## FBA2, Fructose-bisphosphate aldolase 2, chloroplastic in Arabidopsis thaliana [Q944G9]

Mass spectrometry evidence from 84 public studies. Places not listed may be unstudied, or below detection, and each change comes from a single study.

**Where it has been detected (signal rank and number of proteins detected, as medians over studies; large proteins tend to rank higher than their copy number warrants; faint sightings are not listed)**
• seedling (Arabidopsis thaliana with Actinacidiphila cocklensis)  no. 9 of 2400 (1 study)
• seedling (Arabidopsis thaliana with Actinacidiphila bryophytorum)  no. 9 of 2400 (1 study)
• shoot  no. 14 of 4100 (6 studies, 4 to 350)
• rosette  no. 12 of 2500 (5 studies, 4 to 55)
• leaf  no. 16 of 2100 (17 studies, middle half 12 to 25)
• seedling  no. 22 of 3800 (20 studies, middle half 19 to 130)
• whole plant  no. 27 of 4800 (4 studies, 20 to 150)
• leaf epidermis  no. 34 of 3700 (1 study)
• leaf epidermis (Arabidopsis thaliana with Fusarium graminearum)  no. 36 of 3600 (1 study)
• embryo  no. 160 of 1900 (1 study)
• dry seed  no. 330 of 2800 (1 study)
• seed  no. 300 of 1400 (3 studies, 200 to 370)
• mature pollen  no. 540 of 3700 (1 study)
• leaf trichomes  no. 370 of 940 (1 study)
• cultured cells  no. 700 of 3100 (2 studies, 470 to 940)
• root  no. 2500 of 5700 (4 studies, 180 to 4400)
• cell suspension culture  no. 2300 of 4800 (1 study)

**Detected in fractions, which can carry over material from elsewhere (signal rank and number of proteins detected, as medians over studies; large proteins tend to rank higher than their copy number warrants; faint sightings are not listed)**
• leaf, soluble fraction  no. 9 of 2000 (2 studies, 7 to 11)
• leaf apoplast, apoplastic fluid (Arabidopsis thaliana with Albugo laibachii)  no. 17 of 2000 (1 study)
• leaf, ammonium sulfate fraction  no. 14 of 1300 (1 study)
• leaf, apoplastic fluid  no. 24 of 1300 (1 study)
• leaf, membranes  no. 37 of 2000 (2 studies, 36 to 38)
• leaf, cell wall  no. 49 of 2300 (1 study)
• leaf, chloroplasts  no. 41 of 1400 (1 study)
• leaf apoplast, apoplastic fluid  no. 47 of 1400 (2 studies, 11 to 83)
• leaf apoplast, apoplastic fluid (Arabidopsis thaliana with Albugo candida)  no. 63 of 2000 (1 study)
• shoot, thylakoids  no. 81 of 2600 (1 study)
• leaf, Golgi apparatus  no. 47 of 730 (1 study)
• rosette, apoplast  no. 52 of 820 (1 study)
• leaf, thylakoid membranes  no. 78 of 1100 (3 studies, 54 to 100)
• leaf, thylakoid BN-PAGE band 1  no. 58 of 460 (1 study)
• thylakoid, grana  no. 45 of 240 (1 study)
• leaf nuclei, nuclear extract  no. 130 of 1600 (1 study)
• thylakoid, stroma lamellae  no. 68 of 410 (1 study)
• hypocotyl, membranes  no. 100 of 910 (1 study)
• inflorescence, nuclei-enriched extract  no. 260 of 3200 (1 study)
• leaf, thylakoid BN-PAGE band 2  no. 110 of 440 (1 study)
• seed, monosomes  no. 410 of 6300 (1 study)
• hypocotyl, cytosol  no. 400 of 2900 (1 study)
• cotyledon, soluble fraction  no. 350 of 1800 (1 study)
• seed, polysomes  no. 640 of 5300 (1 study)

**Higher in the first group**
• dry seeds of Arabidopsis thaliana | YFP-AFP2 overexpression vs dwa1 dwa2 double mutant, both in dwa1 dwa2 background | 2.4× (n=3)
• seeds of Arabidopsis thaliana Col-0 | 48 h vs 26 h after imbibition | 1.6× (n=3)
• seeds of Arabidopsis thaliana Col-0 | 72 h vs 48 h after imbibition | 3.7× (n=3)
• whole seedlings of Arabidopsis thaliana Col-0 grown 3 days in the dark | 8 h white light vs 0 h (etiolated) | 1.6× (n=3)
• whole seedlings of Arabidopsis thaliana Col-0 grown 3 days in the dark | 12 h white light vs 0 h (etiolated) | 1.8× (n=3)
• whole seedlings of Arabidopsis thaliana Col-0 grown 3 days in the dark | 24 h white light vs 0 h (etiolated) | 5.4× (n=3)
• whole seedlings of Arabidopsis thaliana Col-0 grown 3 days in the dark | 48 h white light vs 0 h (etiolated) | 9.1× (n=3); this study has 2 more such comparisons
• Arabidopsis thaliana cell suspension cultures | light-grown vs dark-grown | 16× (n=4)

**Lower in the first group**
• Arabidopsis thaliana suspension cell cultures | phosphate vs phosphate-starved | 1.9× (n=4)
• rosette leaves of hydroponically grown Arabidopsis thaliana Col-0 plants | simultaneous copper and iron deficiency vs control | 1.6× (n=4)
• leaves of 28-day-old Arabidopsis thaliana plants | pNHP2 line vs wild type | 1.5× (n=3)
• 3-day-old Arabidopsis thaliana seedlings | bpg2 mutant with heterozygous uS10c deletion vs wild type | 1.9× (n=3)
• 6-day-old Arabidopsis thaliana Col-0 seedlings | lincomycin vs untreated, in Col-0 | 8.3× (n=3)
• 6-day-old Arabidopsis thaliana gun1-102 mutant seedlings | lincomycin vs untreated, in gun1-102 mutant | 8.4× (n=3)
• whole Arabidopsis thaliana plants | var1-1 mutant vs wild type, under cold stress at 12 °C | 2.4× (n=3)
• Arabidopsis thaliana Col-0 plants | nitrogen starvation vs control with nitrogen | 2.3× (n=4)
• Arabidopsis thaliana plants | carbon starvation vs control with carbon, in atg5 knockout | 1.7× (n=4)
• Arabidopsis thaliana plants | nitrogen starvation vs control with nitrogen, in atg5 knockout | 3.3× (n=4)
• Arabidopsis thaliana plants | carbon starvation vs control with carbon, in atg7 knockout | 1.6× (n=4); this study has 2 more such comparisons

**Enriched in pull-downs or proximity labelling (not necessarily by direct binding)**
• pull-downs from leaves of four-week-old Arabidopsis thaliana plants 24 h after spraying with 0.5 mM salicylic acid | K48-linked tetraubiquitin pull-down vs monoubiquitin | 2.4× (n=3)
• streptavidin pull-downs of biotinylated proteins from Arabidopsis thaliana seedlings | Turbo-FMT pull-down vs Turbo-YFP pull-down | 3.3× (n=3)

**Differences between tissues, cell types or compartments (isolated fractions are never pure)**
• Arabidopsis thaliana | purified trichomes vs trichome-depleted leaf | 21× lower (n=4)

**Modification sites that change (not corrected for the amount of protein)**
• K149 ubiquitination (K-ε-GG) (Q944G9): 10-day-old Arabidopsis thaliana seedlings | dexamethasone (10 µM, 6 h, VND7 induction) vs mock, in VND7-VP16-GR line | 1.5× lower (n=4)